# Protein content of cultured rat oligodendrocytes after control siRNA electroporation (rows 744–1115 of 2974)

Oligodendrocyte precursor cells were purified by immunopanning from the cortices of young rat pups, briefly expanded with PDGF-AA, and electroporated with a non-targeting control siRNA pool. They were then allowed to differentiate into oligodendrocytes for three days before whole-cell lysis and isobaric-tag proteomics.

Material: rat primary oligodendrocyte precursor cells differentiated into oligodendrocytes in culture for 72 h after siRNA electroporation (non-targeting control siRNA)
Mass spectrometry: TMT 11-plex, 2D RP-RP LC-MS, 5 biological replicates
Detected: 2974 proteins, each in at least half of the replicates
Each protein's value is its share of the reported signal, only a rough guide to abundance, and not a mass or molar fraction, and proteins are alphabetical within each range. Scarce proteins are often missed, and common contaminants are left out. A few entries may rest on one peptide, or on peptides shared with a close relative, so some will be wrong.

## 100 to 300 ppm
Aarsd1; Abcf3; Abhd12; Acadm; Acadsb; Acot7; Acsl4; Acy1a.
Add3; Adk; Adprh; Adrm1; Aimp2; Ak2; Aldh2; Aldh5a1.
Aldh6a1; Ap1m1; Ap3m1; Apeh; Apoe; Arf4; Arf6; Arfgef1.
Arfip1; Arl1; Arl2; Arl6ip5; Armc10; Arpc5; Arpc5l; Asah1.
Asns; Atox1; Atp1b1; Atp1b2; Atp5f1e; Atp5mg; Atp6v0a1; Atrn.
Auh; Banf1; Bcan; Bcat1; Bdh1; Blvra; Bpnt1; Brox.
C1qbp; Cadm2; Calu; Capn5; Capns1; Capza2; Cc2d1b; Cdc42bpb.
Cdc5l; Cdv3; Celf1; Chd5; Clic4; Cmas; Cmpk1; Cnn3.
Comt; Cops3; Cops4; Cops8; Cox5b; Cox7a2; Cpd; Cpox.
Cpt1a; Cpt2; Crk; Crym; Csad; Csnk1d; Csnk2b; Csrp1.
Cstb; Ctnnb1; Ctnnbl1; Cyb5a; Cyb5b; Cyth2; Dbn1; Dbnl.
Dclk2; Dcps; Ddah2; Ddr1; Dennd5a; Dgka; Dhfr; Dhx30.
Dkc1; Dlg1; Dlst; Dnah1; Dnajc3; Dnajc8; Dpp7; Dync1i2.
Dynll2; Dynlt1; Edf1; Ehd3; Ehhadh; Eif1a; Eif2b1; Eif3g.
Eif3h; Eif3i; Eif4e; Elavl4; Eloc; Emc2; Emc3; Emc8.
Epn2; Erc1; Erlin2; Esd; Exoc4; Ezr; Fa2h; Fam98a.
Farsa; Fis1; Flot2; Fmr1; Fnbp1; Gabarapl2; Gale; Gas7.
Gcc2; Glyr1; Gna12; Gna13; Gnai2; Gnas; Gnb2; Gnl1.
Golga4; Gorasp2; Gpc1; Gpd1; Gpm6b; Gps1; Gpx4; Grb2.
Gripap1; Grpel1; Gsk3b; Gstk1; Gstm1; Hdgfl3; Hdhd2; Hexa.
Hmgcl; Hmox2; Hnrnpf; Hsbp1; Hspa13; Htt; Ik; Impa1.
Ina; Inpp4a; Ireb2; Itgb1; Itsn1; Ivd; Khdrbs1; Kif1a.
Kifbp; Lamp1; Lamp2; Lancl1; Lasp1; Ldlr; Lima1; Lipe.
Lsamp; Lypla2; Lzic; Map1lc3b; Map1s; Map2k2; Mapt; Mbnl2.
Mccc2; Mcrip1; Mcts1; Me1; Mecp2; Mesd; Metap2; Mipep.
Mpi; Mpp2; Mpst; Mt-co2; Mta1; Mtarc2; Mtdh; Mtor.
Mtpn; Mvk; Myo18a; Naa25; Nampt; Nap1l4; Nap1l5; Napa.
Naxd; Ncbp1; Ncln; Ndufa5; Ndufa9; Nedd8; Nek7; Neo1.
Nes; Nisch; Nln; Nmral1; Nploc4; Nrdc; Nsfl1c; Nt5dc2.
Nup155; Nutf2; Oat; Oga; Ogt; Os9; Ostf1; Pacsin2.
Pcca; Pcmt1; Pcyt1a; Pcyt2; Pdap1; Pdcd4; Pdpk1; Pds5a.
Pds5b; Pfdn2; Pgam5; Pgls; Phldb1; Pik3r4; Pitpnb; Plcl1.
Pld1; Plgrkt; Plod3; Pmpcb; Pnlip; Pnp; Poglut1; Ppif.
Ppm1a; Ppm1g; Ppme1; Ppp1ca; Ppp3ca; Ppp3r1; Ppp5c; Prdx3.
Prkacb; Prkag1; Prkar2a; Prmt3; Prp4k; Prrc2a; Psmb3; Psmb4.
Psme1; Psme2; Ptk2; Ptpn23; Puf60; Pycr2; Q6LED0 (Histone H3.1); Qdpr.
Rab21; Rab31; Rab3gap1; Rab3gap2; Rab4b; Rab8a; Rabggta; Rap1a.
Rap1b; Rasa3; Rbm8a; Rbp1; Rheb; Rnh1; Rock1; Rpl22.
Rpl32; Rpl34; Rpl37a; Rras; Rwdd1; Samm50; Sarnp; Sec11a.
Sec13; Septin8; Septin9; Set; Sf3a2; Sh3bp4; Slc12a9; Slc15a4.
Slc22a23; Slc25a20; Smu1; Snx27; Sox10; Sqle; Srgap2; Srprb.
Ssr1; Stk39; Strn; Stx12; Stxbp1; Sumo2; Synj1; Syt11.
Tbca; Tbrg4; Tfam; Them6; Timm44; Tm9sf2; Tm9sf4; Tmed7.
Tmem33; Tomm34; Tpm4; Trip12; Tsg101; Txndc12; Txnl1; Ube2i.
Ube4a; Ubqln1; Ubxn4; Ufc1; Ufd1; Ufl1; Usp15; Vcpip1.
Vps25; Vps26a; Vps45; Vps4a; Washc2; Ybx1; Ybx3; Yme1l1.
Ywhab; Zc3h15; Zfr; Zwint.